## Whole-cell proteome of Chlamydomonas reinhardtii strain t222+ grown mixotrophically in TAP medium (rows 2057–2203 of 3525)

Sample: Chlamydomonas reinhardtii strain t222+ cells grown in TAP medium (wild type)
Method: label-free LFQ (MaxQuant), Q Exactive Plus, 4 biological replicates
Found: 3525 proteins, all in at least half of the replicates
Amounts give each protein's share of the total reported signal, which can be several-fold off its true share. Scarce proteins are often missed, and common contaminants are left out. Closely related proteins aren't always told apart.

Gene,Protein,Share (ppm),Found in
CHLRE_12g529500v5,Putative ribosomal RNA methyltransferase___(1 of 1) 2.1.1.167 - 27S pre-rRNA (guanosine(2922)-2-O)-methyltransferase,23,4/4
CHLRE_12g525150v5,//unknown protein//,23,4/4
CHLRE_16g668600v5,//unknown protein//,23,4/4
CHLRE_17g725400v5,//unknown protein//,23,4/4
PHC4,Pherophorin-chlamydomonas homolog 4___(1 of 70) PF12499 - Pherophorin (DUF3707),23,4/4
SFA1,SF-assemblin,23,4/4
CHLRE_06g261500v5,GST N-terminal domain-containing protein,23,4/4
SYP6,"Early endosomal Qc-SNARE protein, Syx6/Tlg1/Syntaxin 6-family (Qc.III.b)___(1 of 1) K08498 - syntaxin 6 (STX6)",23,4/4
CGL113,Dienelactone hydrolase family protein___(1 of 2) K01061 - carboxymethylenebutenolidase (E3.1.1.45),23,4/4
CHLRE_08g358531v5,TLC domain-containing protein,23,4/4
IFT25,Intraflagellar transport protein 25,23,4/4
SRS3,Serine/arginine-rich pre-mRNA splicing factor___(1 of 1) PTHR15481 - RIBONUCLEIC ACID BINDING PROTEIN S1,23,4/4
ARS5,Arylsulfatase___(1 of 19) 3.1.6.1 - Arylsulfatase / Sulfatase,23,4/4
CHLRE_11g467556v5,//unknown protein//,23,4/4
CHLRE_06g310100v5,(1 of 104) 2.7.11.25 - Mitogen-activated protein kinase kinase kinase / MLTK,23,4/4
CHLRE_07g314100v5,"(1 of 1) K14775 - ribosome biogenesis protein UTP30 (UTP30, RSL1D1)",23,4/4
CHLRE_12g510000v5,(1 of 2) PF05542 - Protein of unknown function (DUF760) (DUF760),23,4/4
CHLRE_12g502300v5,//unknown protein//,22,3/4
CHLRE_02g102450v5,(1 of 1) PTHR22847//PTHR22847:SF358 - WD40 REPEAT PROTEIN // SUBFAMILY NOT NAMED,22,4/4
CHLRE_01g047600v5,Short-chain dehydrogenase/reductase___(1 of 1) 1.1.1.121 - Aldose 1-dehydrogenase (NAD(+)),22,4/4
CHLRE_17g727100v5,(1 of 2) PF14237 - Domain of unknown function (DUF4339) (DUF4339),22,4/4
CHLRE_05g247950v5,//unknown protein//,22,4/4
CPL3,protein ser/thr phosphatase___(1 of 3) PTHR11668//PTHR11668:SF267 - SERINE/THREONINE PROTEIN PHOSPHATASE // SUBFAMILY NOT NAMED,22,4/4
PRMT1,Protein arginine N-methyltransferase 1,22,4/4
CHLRE_12g554750v5,"Ubiquitin-like Protein___(1 of 1) KOG4495 - RNA polymerase II transcription elongation factor Elongin/SIII, subunit elongin B",22,4/4
CHLRE_07g322176v5,"(1 of 1) K03002 - DNA-directed RNA polymerase I subunit RPA2 (RPA2, POLR1B)",22,4/4
CHLRE_04g225350v5,(1 of 1) PTHR14445 - GRB10 INTERACTING GYF PROTEIN,22,4/4
CHLRE_17g744447v5,(1 of 1) 3.6.3.7 - Sodium-exporting ATPase / Sodium-translocating P-type ATPase,22,4/4
CHLRE_14g611850v5,(1 of 1) K17087 - transmembrane 9 superfamily member 3 (TM9SF3),22,4/4
GHL1,Glycosyl hydrolase___(1 of 2) 3.2.1.21 - Beta-glucosidase / Gentobiase,22,4/4
CHLRE_04g218500v5,"(1 of 1) PTHR11732//PTHR11732:SF34 - ALDO/KETO REDUCTASE // 1,5-ANHYDRO-D-FRUCTOSE REDUCTASE",22,4/4
CHLRE_09g397900v5,(1 of 1) PTHR21347//PTHR21347:SF0 - CLEFT LIP AND PALATE ASSOCIATED TRANSMEMBRANE PROTEIN-RELATED // CLEFT LIP AND PALATE TRANSMEMBRANE PROTEIN 1,22,4/4
SEC63,"ER-targeted preprotein translocase subunit___(1 of 1) K09540 - translocation protein SEC63 (SEC63, DNAJC23)",22,4/4
CHLRE_16g675850v5,"(1 of 1) K00249//K11729 - acyl-CoA dehydrogenase (ACADM, acd) // acyl-CoA dehydrogenase family member 10 (ACAD10)",22,4/4
CHLRE_14g628702v5,Proteasome activator Blm10 mid region domain-containing protein,22,4/4
LCI20,"Putative 2-oxoglutarate/malate translocator___(1 of 1) K03319 - divalent anion:Na+ symporter, DASS family (TC.DASS)",22,4/4
CHLRE_12g495750v5,//unknown protein//,22,4/4
FUO1,Electron transfer flavoprotein-ubiquinone oxidoreductase___(1 of 1) 1.5.5.1 - Electron-transferring-flavoprotein dehydrogenase / ETF-ubiquinone oxidoreductase,22,4/4
CHLRE_03g155850v5,//unknown protein//,22,4/4
CHLRE_11g475900v5,(1 of 1) PTHR12121//PTHR12121:SF34 - CARBON CATABOLITE REPRESSOR PROTEIN 4 // LD39302P,22,4/4
CHLRE_17g738950v5,(1 of 96) PF01753 - MYND finger (zf-MYND),22,4/4
CHLRE_48g761147v5,//unknown protein//,22,4/4
CHLRE_24g755497v5,(1 of 2) K05770 - benzodiazapine receptor (BZRP),22,4/4
CHLRE_12g485550v5,(1 of 1) 4.1.3.4 - Hydroxymethylglutaryl-CoA lyase / HMG-CoA lyase,22,4/4
OTU4,"OTU-like cysteine protease___(1 of 2) K13719 - ubiquitin thioesterase OTU1 (OTU1, YOD1)",22,4/4
TIF3,"Predicted translation initiation factor 3___(1 of 1) K02520 - translation initiation factor IF-3 (infC, MTIF3)",22,4/4
CFAP53,Cilia- and flagella-associated protein 53,22,4/4
CHLRE_17g720950v5,3-oxo-5-alpha-steroid 4-dehydrogenase family protein___(1 of 1) 1.3.1.94 - Polyprenol reductase,22,4/4
TAB2,conserved chloroplast PsaB RNA binding protein___(1 of 1) PTHR34556:SF2 - F17A17.35 PROTEIN,22,4/4
OPR121,OctotricoPeptide Repeat Protein,22,4/4
CHLRE_01g034050v5,(1 of 1) PTHR11751//PTHR11751:SF428 - SUBGROUP I AMINOTRANSFERASE RELATED // PROTEIN NKAT-1-RELATED,22,4/4
CHLRE_09g386756v5,(1 of 13) PF05050 - Methyltransferase FkbM domain (Methyltransf_21),22,4/4
CHLRE_07g339250v5,(1 of 1) K12611 - mRNA-decapping enzyme 1B (DCP1B),22,4/4
CHLRE_09g389912v5,"(1 of 1) K14018 - phospholipase A-2-activating protein (PLAA, DOA1, UFD3)",22,4/4
FAP265,Flagellar Associated Protein 265___(1 of 2) KOG4070 - Putative signal transduction protein p25,22,4/4
CHLRE_09g416000v5,"Pre-mRNA processing factor 3-like protein___(1 of 1) K12843 - U4/U6 small nuclear ribonucleoprotein PRP3 (PRPF3, PRP3)",22,4/4
CGL74,conserved expressed TPR repeat protein___(1 of 1) PTHR26312//PTHR26312:SF0 - FAMILY NOT NAMED // TETRATRICOPEPTIDE REPEAT PROTEIN 5,22,4/4
CHLRE_03g151650v5,S-adenosyl-L-methionine-dependent methyltransferase___(1 of 15) PTHR14614 - HEPATOCELLULAR CARCINOMA-ASSOCIATED ANTIGEN,22,4/4
ARSA2,ATPase ARSA2,22,4/4
IFT54,Intraflagellar Transport Protein 54___(1 of 1) PTHR31363:SF0 - TRAF3-INTERACTING PROTEIN 1,21,4/4
VTE3,"MPBQ/MSBQ methyltransferase, chloroplastic___(1 of 1) 2.1.1.295 - 2-methyl-6-phytyl-1,4-hydroquinone methyltransferase / MPBQ/MSBQ methyltransferase",21,4/4
FLA8,Kinesin II Motor Protein___(1 of 2) K10394 - kinesin family member 3/17 (KIF3_17),21,4/4
DHC5,"Axonemal Dynein Heavy Chain 5___(1 of 4) PTHR10676:SF242 - DYNEIN HEAVY CHAIN 3, AXONEMAL",21,4/4
SGT1,Serine O-galactosyltransferase 1___(1 of 1) PTHR31485//PTHR31485:SF7 - FAMILY NOT NAMED // PEPTIDYL SERINE ALPHA-GALACTOSYLTRANSFERASE,21,4/4
CHLRE_07g315750v5,(1 of 1) 1.1.1.287 - D-arabinitol dehydrogenase (NADP(+)) / NADP(+)-dependent D-arabinitol dehydrogenase,21,4/4
SFI1,Spindle pole body protein___(1 of 2) K16489 - protein SFI1 (SFI1),21,3/4
CHLRE_02g106300v5,(1 of 1) PTHR12883 - ADIPOCYTE-SPECIFIC PROTEIN 4-RELATED,21,4/4
CLPT4,"ATP-dependent Clp protease ATP-binding subunit CLPT4, chloroplastic",21,4/4
AMYA1,"Alpha-amylase___(1 of 3) K01176 - alpha-amylase (E3.2.1.1, amyA, malS)",21,4/4
DRC11,,21,4/4
BIO1,Diaminopelargonic acid synthase___(1 of 1) 2.6.1.62 - Adenosylmethionine--8-amino-7-oxononanoate transaminase / DAPA aminotransferase,21,4/4
CHLRE_06g296983v5,"(1 of 1) K10685 - ubiquitin-like 1-activating enzyme E1 B (UBLE1B, SAE2, UBA2)",21,4/4
COP3,Chlamoypsin 3___(1 of 8) PF01036 - Bacteriorhodopsin-like protein (Bac_rhodopsin),21,4/4
CHLRE_03g183400v5,(1 of 1) PTHR36770:SF1 - CALCIUM HOMEOSTASIS REGULATOR-RELATED,21,4/4
CHLRE_17g697350v5,(1 of 1) K12861 - pre-mRNA-splicing factor SPF27 (BCAS2),21,4/4
TEF22,Cytochrome b561 domain-containing protein,21,4/4
CHLRE_06g278168v5,(1 of 3) PTHR30535//PTHR30535:SF2 - VITAMIN B12-BINDING PROTEIN // SUBFAMILY NOT NAMED,21,4/4
CHLRE_12g492350v5,(1 of 2) PTHR21530 - PHEROMONE SHUTDOWN PROTEIN,21,4/4
HSLU2,Peptidase subunit of mitochondrial HslUV protease___(1 of 2) K03667 - ATP-dependent HslUV protease ATP-binding subunit HslU (hslU),21,4/4
CHLRE_08g358548v5,//unknown protein//,21,4/4
CHLRE_07g321200v5,SET domain-containing protein,21,4/4
FAP189,Coiled-Coil Flagellar Associated Protein 189___(1 of 1) PTHR32083:SF31 - COILED-COIL DOMAIN-CONTAINING PROTEIN 147,21,4/4
CHLRE_05g234050v5,//unknown protein//,21,4/4
IFT20,Intraflagellar transport protein 20___(1 of 1) K16473 - intraflagellar transport protein 20 (IFT20),21,4/4
CHLRE_08g365600v5,Phosphomethylpyrimidine kinase___(1 of 1) 2.7.4.7 - Phosphomethylpyrimidine kinase / Hydroxymethylpyrimidine phosphokinase,21,4/4
EFG6,Putative organellar translation elongation factor EFG/EF2___(1 of 1) PTHR23115//PTHR23115:SF96 - TRANSLATION FACTOR // SUBFAMILY NOT NAMED,21,4/4
PFK1,"Phosphofructokinase___(1 of 3) K00850 - 6-phosphofructokinase 1 (pfkA, PFK)",21,4/4
CHLRE_04g217935v5,(1 of 1) K11886 - proteasome component ECM29 (ECM29),21,4/4
CHLRE_13g602450v5,//unknown protein//,21,4/4
CHLRE_06g288350v5,//unknown protein//,21,4/4
CHLRE_16g655600v5,(1 of 4) PF16016 - Domain of unknown function (DUF4782) (DUF4782),21,4/4
CHLRE_09g386113v5,"(1 of 2) K01408 - insulysin (IDE, ide)",21,4/4
ODA1,Outer dynein arm protein 1,21,4/4
FAP115,Flagellar Associated Protein 115,21,4/4
IFT70,Uncharacterized protein,21,4/4
CHLRE_06g278183v5,"(1 of 1) PTHR23054:SF14 - PROTEIN Y45F10A.7, ISOFORM A",21,4/4
MFDX,"Adrenodoxin-like ferredoxin, mitochondrial___(1 of 1) PTHR23426//PTHR23426:SF25 - FERREDOXIN/ADRENODOXIN // ADRENODOXIN HOMOLOG, MITOCHONDRIAL",21,4/4
CHLRE_01g019600v5,//unknown protein//,21,4/4
CHLRE_03g184700v5,Peptidase C14 caspase domain-containing protein,21,4/4
CHLRE_02g143567v5,(1 of 1) PF08560 - Protein of unknown function (DUF1757) (DUF1757),21,4/4
SNF1,SNF1-related kinase___(1 of 1) PTHR24343//PTHR24343:SF183 - SERINE/THREONINE KINASE // SUBFAMILY NOT NAMED,20,4/4
CPLD27,coclaurine N-methyltransferase___(1 of 1) 2.1.1.140 - (S)-coclaurine-N-methyltransferase,20,4/4
CHLRE_02g077650v5,(1 of 14) 3.1.3.16//3.1.3.48 - Protein-serine/threonine phosphatase / Serine/threonine specific protein phosphatase // Protein-tyrosine-phosphatase / PTPase,20,4/4
FAP37,"Flagellar Associated Protein 37___(1 of 1) K04794 - peptidyl-tRNA hydrolase, PTH2 family",20,4/4
EFG12,Putative organellar translation elongation factor EFG/EF2___(1 of 1) PTHR23115:SF165 - TYPA-LIKE TRANSLATION ELONGATION FACTOR SVR3-RELATED,20,4/4
CHLRE_07g325722v5,RNA polymerase coactivator___(1 of 1) PTHR13215 - RNA POLYMERASE II TRANSCRIPTIONAL COACTIVATOR,20,4/4
CHLRE_01g002350v5,(1 of 1) K04532 - amyloid beta precursor protein binding protein 1 (APPBP1),20,4/4
IFT88,Intraflagellar Transport Protein 88___(1 of 1) K16474 - intraflagellar transport protein 88 (IFT88),20,4/4
CHLRE_12g554100v5,//unknown protein//,20,4/4
CAF1,"CCR4-associated factor___(1 of 1) K12581 - CCR4-NOT transcription complex subunit 7/8 (CNOT7_8, CAF1, POP2)",20,4/4
CHLRE_02g075650v5,"(1 of 1) K12872 - pre-mRNA-splicing factor RBM22/SLT11 (RBM22, SLT11)",20,4/4
CHLRE_07g332800v5,"(1 of 1) K14544 - U3 small nucleolar RNA-associated protein 22 (UTP22, NOL6)",20,4/4
CHLRE_12g508850v5,"Glutathione S-transferase___(1 of 1) PTHR11260//PTHR11260:SF225 - GLUTATHIONE S-TRANSFERASE, GST, SUPERFAMILY, GST DOMAIN CONTAINING // SUBFAMILY NOT NAMED",20,4/4
CYP771A1,"Cytochrome P450, CYP197 superfamily___(1 of 16) 1.14.14.1 - Unspecific monooxygenase / Xenobiotic monooxygenase",20,4/4
D1BLIC,Cytoplasmic dynein 2 light intermediate chain 1,20,4/4
CHLRE_11g467751v5,(1 of 4) K06067 - histone deacetylase 1/2 (HDAC1_2),20,4/4
FAP174,Flagellar Associated Protein 174___(1 of 1) PTHR13168//PTHR13168:SF0 - ASSOCIATE OF C-MYC AMY-1 // C-MYC-BINDING PROTEIN,20,4/4
CHLRE_11g467785v5,(1 of 3) PTHR10625//PTHR10625:SF102 - HISTONE DEACETYLASE // HISTONE DEACETYLASE 10,20,4/4
CHLH2,Magnesium chelatase subunit H___(1 of 1) PTHR23304//PTHR23304:SF109 - SPOT2-RELATED // SUBFAMILY NOT NAMED,20,4/4
CBP80,"mRNA cap-binding protein___(1 of 1) K12882 - nuclear cap-binding protein subunit 1 (NCBP1, CBP80)",20,4/4
CHLRE_12g497900v5,//unknown protein//,20,4/4
CHLRE_03g197650v5,(1 of 16) PF04755 - PAP_fibrillin (PAP_fibrillin),20,4/4
DRP3,Dynamin-related GTPase___(1 of 1) K17065 - dynamin 1-like protein (DNM1L),20,4/4
TOB38,subunit of 38 kDa of the the TOB complex___(1 of 1) K17776 - metaxin (MTX),20,4/4
DCC1,Outer Arm Dynein Docking Complex 1,20,4/4
CHLRE_17g725200v5,"(1 of 2) K05658 - ATP-binding cassette, subfamily B (MDR/TAP), member 1 (ABCB1)",20,4/4
CSN5,COP signalosome subunit___(1 of 1) K09613 - COP9 signalosome complex subunit 5,20,4/4
CGLD7,"conserved, expressed esterase / lipase / thioesterase family protein___(1 of 1) 3.1.1.2 - Arylesterase / Paraoxonase",20,4/4
CHLRE_06g302850v5,//unknown protein//,20,4/4
CHLRE_02g081650v5,"(1 of 1) PTHR31515:SF3 - GENOMIC DNA, CHROMOSOME 3, BAC CLONE: T19N8",20,4/4
CHLRE_12g487400v5,Defective in cullin neddylation protein,20,4/4
CPLD12,Conserved in the Plant Lineage and Diatoms___(1 of 10) 2.7.4.3 - Adenylate kinase / Myokinase,20,4/4
CHLRE_03g184400v5,Putative NAD+ diphosphatase___(1 of 1) PTHR16099:SF5 - 8-OXO-DGTP DIPHOSPHATASE NUDT15-RELATED,20,4/4
CPL9,Conserved in the Plant Lineage___(1 of 4) PF03364 - Polyketide cyclase / dehydrase and lipid transport (Polyketide_cyc),20,4/4
CGL49,"ARF/SAR superfamily small monomeric GTP binding protein___(1 of 1) K07977 - Arf/Sar family, other (ARF)",20,4/4
CHLRE_02g087150v5,//unknown protein//,20,4/4
Cre06.g252700.t1.2,"Splicing factor 3a, subunit 2___(1 of 1) K12826 - splicing factor 3A subunit 2 (SF3A2, SAP62)",19,4/4
CHLRE_13g590650v5,(1 of 1) PF07223 - Protein of unknown function (DUF1421) (DUF1421),19,4/4
RABL2,RAB-Like GTP Binding Protein 2___(1 of 1) K07931 - Rab-like protein 2 (RABL2),19,4/4
TLA1,Chlorophyll antenna size regulatory protein___(1 of 1) PTHR12941 - ER MEMBRANE PROTEIN COMPLEX,19,4/4
CDKH1,Cyclin dependent kinase___(1 of 1) K08818 - cell division cycle 2-like,19,4/4
CPLD39,Conserved in the Plant Lineage and Diatoms,19,4/4
COA3,phosphopantothenate-cysteine ligase___(1 of 1) 6.3.2.5 - Phosphopantothenate--cysteine ligase / Phosphopantothenoylcysteine synthetase,19,4/4
COG1,Component of oligomeric golgi complex___(1 of 1) PTHR31658:SF0 - CONSERVED OLIGOMERIC GOLGI COMPLEX SUBUNIT 1,19,4/4
CHLRE_04g221250v5,(1 of 1) PF11378 - Protein of unknown function (DUF3181) (DUF3181),19,4/4
PHC31,Pherophorin-chlamydomonas homolog 31___(1 of 70) PF12499 - Pherophorin (DUF3707),19,4/4
CHLRE_10g417950v5,"(1 of 1) K14824 - ribosome biogenesis protein ERB1 (ERB1, BOP1)",19,4/4